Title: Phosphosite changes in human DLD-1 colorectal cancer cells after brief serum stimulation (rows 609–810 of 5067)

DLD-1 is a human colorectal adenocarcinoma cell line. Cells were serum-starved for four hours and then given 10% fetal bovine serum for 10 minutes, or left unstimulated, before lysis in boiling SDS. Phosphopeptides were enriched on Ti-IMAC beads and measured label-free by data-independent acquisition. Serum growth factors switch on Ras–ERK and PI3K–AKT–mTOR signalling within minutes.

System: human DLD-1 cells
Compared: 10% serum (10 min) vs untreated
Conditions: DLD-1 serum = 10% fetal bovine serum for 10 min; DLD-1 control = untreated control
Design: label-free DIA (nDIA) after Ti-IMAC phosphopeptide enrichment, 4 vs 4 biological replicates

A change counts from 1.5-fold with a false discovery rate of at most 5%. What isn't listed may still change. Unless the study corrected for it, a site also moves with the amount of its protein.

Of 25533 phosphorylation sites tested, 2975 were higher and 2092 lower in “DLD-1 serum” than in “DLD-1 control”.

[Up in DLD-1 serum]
ZBTB38 S200 [Q8NAP3]: 28x, 4/4 agree; TYK2 T1161 [P29597]: 28x, 4/4 agree; PLEKHG3 S1115 [A1L390]: 28x, 4/4 agree; CAMSAP1 T1144 [Q5T5Y3]: 28x, 4/4 agree; ATXN2L T632 [Q8WWM7]: 28x, 4/4 agree; DDX19A S85 [Q9NUU7]: 28x, 4/4 agree; POLR3C T412 [Q9BUI4]: 28x, 4/4 agree; CCT3 S244 [P49368]: 28x, 4/4 agree; MAP1S S939 [Q66K74]: 28x, 4/4 agree.
DOCK5 T1794 [Q9H7D0]: 27x, 4/4 agree; DOCK5 S1789 [Q9H7D0]: 27x, 4/4 agree; SPAG9 S109 [O60271]: 27x, 4/4 agree; INO80D T746 [Q53TQ3]: 27x, 4/4 agree; ZNF281 S238 [Q9Y2X9]: 27x, 4/4 agree; MAP3K4 S1485 [Q9Y6R4]: 27x, 4/4 agree; NOP56 S563 [O00567]: 27x, 4/4 agree; RBM7 S204 [Q9Y580]: 27x, 4/4 agree; DTL S557 [Q9NZJ0]: 26x, 4/4 agree.
CDC42EP3 S27 [Q9UKI2]: 26x, 4/4 agree; PHACTR4 S147 [Q8IZ21]: 26x, 4/4 agree; TICRR S1125 [Q7Z2Z1]: 26x, 4/4 agree; EPS15L1 S244 [Q9UBC2]: 26x, 4/4 agree; PARP4 S1186 [Q9UKK3]: 26x, 4/4 agree; SHROOM3 S425 [Q8TF72]: 26x, 4/4 agree; ARHGEF18 S1348 [Q6ZSZ5]: 26x, 4/4 agree; HYCC2 S521 [Q8IXS8]: 26x, 4/4 agree; CBLL1 S290 [Q75N03]: 26x, 4/4 agree.
PRR14 Y332 [Q9BWN1]: 26x, 4/4 agree; SUPT6H T329 [Q7KZ85]: 26x, 4/4 agree; BACE2 S510 [Q9Y5Z0]: 26x, 4/4 agree; ULK1 S775 [O75385]: 26x, 4/4 agree; MKNK1 T385 [Q9BUB5]: 25x, 4/4 agree; ARID1A S1513 [O14497]: 25x, 4/4 agree; ARHGAP5 S1105 [Q13017]: 25x, 4/4 agree; ASXL2 S571 [Q76L83]: 25x, 4/4 agree; RAPH1 S853 [Q70E73]: 25x, 4/4 agree.
EEIG1 S311 [Q5T9C2]: 25x, 4/4 agree; PHF20L1 T420 [A8MW92]: 24x, 4/4 agree; MKI67 S1302 [P46013]: 24x, 4/4 agree; PI4KB T426 [Q9UBF8]: 24x, 4/4 agree; UBE4B S31 [O95155]: 24x, 4/4 agree; TRIT1 S431 [Q9H3H1]: 24x, 4/4 agree; SH2D3A S197 [Q9BRG2]: 24x, 4/4 agree; SOWAHB S566 [A6NEL2]: 24x, 4/4 agree; MISP S84 [Q8IVT2]: 24x, 4/4 agree.
MTSS2 S601 [Q765P7]: 24x, 4/4 agree; EDC4 S887 [Q6P2E9]: 24x, 4/4 agree; ANKS1A S29 [Q92625]: 24x, 4/4 agree; TCF20 S1007 [Q9UGU0]: 24x, 4/4 agree; DLG5 S1075 [Q8TDM6]: 24x, 4/4 agree; NFIB Y406 [O00712]: 24x, 4/4 agree; SMC5 T1096 [Q8IY18]: 23x, 4/4 agree; SYNJ1 S1073 [O43426]: 23x, 4/4 agree; ZDHHC5 S704 [Q9C0B5]: 23x, 4/4 agree.
DSP S2202 [P15924]: 23x, 4/4 agree; LIPE S951 [Q05469]: 23x, 4/4 agree; VSIR S235 [Q9H7M9]: 23x, 4/4 agree; PPIL4 S393 [Q8WUA2]: 23x, 4/4 agree; CCNT1 S577 [O60563]: 23x, 4/4 agree; ERBIN S1148 [Q96RT1]: 23x, 4/4 agree; BRD8 S585 [Q9H0E9]: 23x, 4/4 agree; HRH1 S233 [P35367]: 23x, 4/4 agree; RPRD2 S1068 [Q5VT52]: 23x, 4/4 agree.
PRICKLE2 S731 [Q7Z3G6]: 23x, 4/4 agree; ZC3H13 S25 [Q5T200]: 22x, 4/4 agree; CIC S1186 [Q96RK0]: 22x, 4/4 agree; SETDB1 S532 [Q15047]: 22x, 4/4 agree; SHROOM3 S835 [Q8TF72]: 22x, 4/4 agree; NSD2 S407 [O96028]: 22x, 4/4 agree; WEE1 S127 [P30291]: 22x, 4/4 agree; DCAF10 S349 [Q5QP82]: 22x, 4/4 agree; PHF2 S929 [O75151]: 22x, 4/4 agree.
TP53BP1 T1638 [Q12888]: 22x, 4/4 agree; INO80 S1516 [Q9ULG1]: 22x, 4/4 agree; MTCL1 T621 [Q9Y4B5]: 22x, 4/4 agree; ZNF213 S165 [O14771]: 22x, 4/4 agree; SLK T774 [Q9H2G2]: 22x, 4/4 agree; WDFY3 S970 [Q8IZQ1]: 22x, 4/4 agree; BOD1L1 T658 [Q8NFC6]: 22x, 4/4 agree; MAP4K4 S536 [O95819]: 22x, 4/4 agree; PTGR1 T202 [Q14914]: 22x, 4/4 agree.
PRRC2A S198 [P48634]: 22x, 4/4 agree; RBM4 S331 [Q9BWF3]: 22x, 4/4 agree; PEAK1 S572 [Q9H792]: 22x, 4/4 agree; GTF2I T705 [P78347]: 22x, 4/4 agree; FXR1 T401 [P51114]: 22x, 4/4 agree; SHROOM1 S302 [Q2M3G4]: 22x, 4/4 agree; CARMIL1 S1280 [Q5VZK9]: 22x, 4/4 agree; PLEKHA3 S289 [Q9HB20]: 21x, 4/4 agree; ZMIZ2 S395 [Q8NF64]: 21x, 4/4 agree.
ZFPM1 S768 [Q8IX07]: 21x, 4/4 agree; LIMD1 S211 [Q9UGP4]: 21x, 4/4 agree; FGD4 S392 [Q96M96]: 21x, 4/4 agree; CDC42BPA S1724 [Q5VT25]: 21x, 4/4 agree; KNL1 S578 [Q8NG31]: 21x, 4/4 agree; MDN1 T5123 [Q9NU22]: 21x, 4/4 agree; NAPA S26 [P54920]: 21x, 4/4 agree; ARFGEF3 S2097 [Q5TH69]: 21x, 4/4 agree; COBLL1 S917 [Q53SF7]: 21x, 4/4 agree.
GAB2 S543 [Q9UQC2]: 21x, 4/4 agree; SUZ12 S175 [Q15022]: 21x, 4/4 agree.

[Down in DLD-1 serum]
HIBCH S234 [Q6NVY1]: 17x, 4/4 agree; AHNAK S5651 [Q09666]: 17x, 4/4 agree; RGL3 S569 [Q3MIN7]: 17x, 4/4 agree; IRS1 S419 [P35568]: 17x, 4/4 agree; AHNAK S5500 [Q09666]: 16x, 4/4 agree; SMPD4 S248 [Q9NXE4]: 16x, 4/4 agree; KDM6B S589 [O15054]: 16x, 4/4 agree; CNKSR1 T8 [Q969H4]: 16x, 4/4 agree; RNF31 S437 [Q96EP0]: 16x, 4/4 agree; MCM4 S3 [P33991]: 16x, 4/4 agree; EMD S60 [P50402]: 16x, 4/4 agree; DNMT1 S154 [P26358]: 16x, 4/4 agree; RIPK4 S438 [P57078]: 16x, 4/4 agree; NHSL1 Y579 [Q5SYE7]: 16x, 4/4 agree; PNP S33 [P00491]: 16x, 4/4 agree; BORA S137 [Q6PGQ7]: 16x, 4/4 agree; PALM2AKAP2 T698 [Q9Y2D5]: 16x, 4/4 agree; ITGB4 S1209 [P16144]: 16x, 4/4 agree; SETD5 S1233 [Q9C0A6]: 16x, 4/4 agree; TSNARE1 S96 [Q96NA8]: 16x, 4/4 agree; ARHGEF12 S608 [Q9NZN5]: 16x, 4/4 agree; USP33 S387 [Q8TEY7]: 16x, 4/4 agree; SIPA1L1 S321 [O43166]: 16x, 4/4 agree; WNK1 S382 [Q9H4A3]: 15x, 4/4 agree; OSBPL3 S765 [Q9H4L5]: 15x, 4/4 agree.
ANKRD12 S1372 [Q6UB98]: 15x, 4/4 agree; UBR3 S1053 [Q6ZT12]: 15x, 4/4 agree; EP300 S2320 [Q09472]: 15x, 4/4 agree; CSNK1A1 S313 [P48729]: 15x, 4/4 agree; TBK1 S716 [Q9UHD2]: 15x, 4/4 agree; KMT2D S2251 [O14686]: 15x, 4/4 agree; AKAP12 S283 [Q02952]: 15x, 4/4 agree; CEP170B S1184 [Q9Y4F5]: 15x, 4/4 agree; ASAP2 S770 [O43150]: 14x, 4/4 agree; MAGI3 S572 [Q5TCQ9]: 14x, 4/4 agree; ASDURF S42 [L0R819]: 14x, 4/4 agree; RASAL2 T755 [Q9UJF2]: 14x, 4/4 agree; OSBPL11 S177 [Q9BXB4]: 14x, 4/4 agree; TSTD1 S8 [Q8NFU3]: 14x, 4/4 agree; LUZP1 S59 [Q86V48]: 14x, 4/4 agree; PROM2 S818 [Q8N271]: 14x, 4/4 agree; CDK16 S155 [Q00536]: 14x, 4/4 agree; CLUH S648 [O75153]: 14x, 4/4 agree; SMCR8 S492 [Q8TEV9]: 14x, 4/4 agree; KMT2A S3060 [Q03164]: 14x, 4/4 agree; RB1 Y813 [P06400]: 14x, 4/4 agree; FHOD1 S486 [Q9Y613]: 14x, 4/4 agree; SIPA1L1 S1464 [O43166]: 13x, 4/4 agree; PCNP T80 [Q8WW12]: 13x, 4/4 agree; ERBB4 S726 [Q15303]: 13x, 4/4 agree.
MAP3K20 S757 [Q9NYL2]: 13x, 4/4 agree; NEU3 S313 [Q9UQ49]: 13x, 4/4 agree; PLEKHG2 S1310 [Q9H7P9]: 13x, 4/4 agree; NUP88 S35 [Q99567]: 13x, 4/4 agree; ARPC4 T4 [P59998]: 13x, 4/4 agree; ERRFI1 S328 [Q9UJM3]: 13x, 4/4 agree; PHRF1 S568 [Q9P1Y6]: 13x, 4/4 agree; ANKS3 S225 [Q6ZW76]: 13x, 4/4 agree; CEP170 Y240 [Q5SW79]: 13x, 4/4 agree; LMO7 T990 [Q8WWI1]: 13x, 4/4 agree; USP1 S16 [O94782]: 13x, 4/4 agree; BCL7C T153 [Q8WUZ0]: 12x, 4/4 agree; CPT1C T294 [Q8TCG5]: 12x, 4/4 agree; ZDHHC5 S395 [Q9C0B5]: 12x, 4/4 agree; ZC3HAV1 S335 [Q7Z2W4]: 12x, 4/4 agree; ANKLE2 S875 [Q86XL3]: 12x, 4/4 agree; PKM S202 [P14618]: 12x, 4/4 agree; ATG2B S1579 [Q96BY7]: 12x, 4/4 agree; EIF4H S14 [Q15056]: 12x, 4/4 agree; PDS5B T1370 [Q9NTI5]: 12x, 4/4 agree; ZNF609 S433 [O15014]: 12x, 4/4 agree; RFC1 T245 [P35251]: 12x, 4/4 agree; PLEKHM3 S152 [Q6ZWE6]: 12x, 4/4 agree; EIF4H S13 [Q15056]: 12x, 4/4 agree; MORC4 S538 [Q8TE76]: 12x, 4/4 agree.
CDK13 S340 [Q14004]: 12x, 4/4 agree; RPL4 S63 [P36578]: 12x, 4/4 agree; ABCC4 S665 [O15439]: 12x, 4/4 agree; LIMA1 S93 [Q9UHB6]: 11x, 4/4 agree; HEATR5B S1442 [Q9P2D3]: 11x, 4/4 agree; GGA2 T403 [Q9UJY4]: 11x, 4/4 agree; RAB11FIP5 S367 [Q9BXF6]: 11x, 4/4 agree; BRD2 S611 [P25440]: 11x, 4/4 agree; AGFG1 T177 [P52594]: 11x, 4/4 agree; PFKM T402 [P08237]: 11x, 4/4 agree; RBMX2 S314 [Q9Y388]: 11x, 4/4 agree; INTS9 S572 [Q9NV88]: 11x, 4/4 agree; LIMA1 S601 [Q9UHB6]: 11x, 4/4 agree; HSP90AB1 S586 [P08238]: 11x, 4/4 agree; RASAL2 T952 [Q9UJF2]: 11x, 4/4 agree; LPAR2 T347 [Q9HBW0]: 11x, 4/4 agree; SLC30A6 T391 [Q6NXT4]: 11x, 4/4 agree; PITPNM1 S373 [O00562]: 11x, 4/4 agree; HDAC1 S346 [Q13547]: 11x, 4/4 agree; SLC30A10 S402 [Q6XR72]: 11x, 4/4 agree; WASF2 T129 [Q9Y6W5]: 11x, 4/4 agree; FHDC1 S500 [Q9C0D6]: 11x, 4/4 agree; NOP53 S29 [Q9NZM5]: 11x, 4/4 agree; MAN1A1 S11 [P33908]: 11x, 4/4 agree; NEK1 S435 [Q96PY6]: 11x, 4/4 agree.
NSMF S292 [Q6X4W1]: 11x, 4/4 agree.